## TGGT1_308020, SAG-related sequence SRS57, Toxoplasma gondii

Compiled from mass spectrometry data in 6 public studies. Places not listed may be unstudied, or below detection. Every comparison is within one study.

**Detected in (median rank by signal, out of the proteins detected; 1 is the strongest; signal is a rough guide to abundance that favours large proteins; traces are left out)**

  tachyzoites [rank 130 of 4400 (3 studies, 100 to 200)]
  cultured cells [rank 120 of 2600 (1 study)]

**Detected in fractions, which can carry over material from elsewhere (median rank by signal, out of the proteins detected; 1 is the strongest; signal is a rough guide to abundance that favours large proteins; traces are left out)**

  tachyzoites, ectosomes [rank 6 of 230 (1 study)]
  tachyzoites, exosomes [rank 16 of 320 (1 study)]
  tachyzoites, secreted proteins [rank 40 of 610 (1 study)]
  tachyzoites, vesicle-depleted supernatant [rank 39 of 510 (1 study)]

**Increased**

  Toxoplasma gondii tachyzoites (RH dKU80 background) complemented with TgPRO, grown in human fibroblasts and isolated; 1% oxygen vs 21% oxygen, in parasites with wild-type TgPRO: 1.3-fold (n=3)
  Toxoplasma gondii tachyzoites (RH dKU80 background) complemented with TgPRO, grown in human fibroblasts and isolated; 1% oxygen vs 21% oxygen, in parasites with RNA-binding-deficient TgPRO mutant: 1.3-fold (n=3)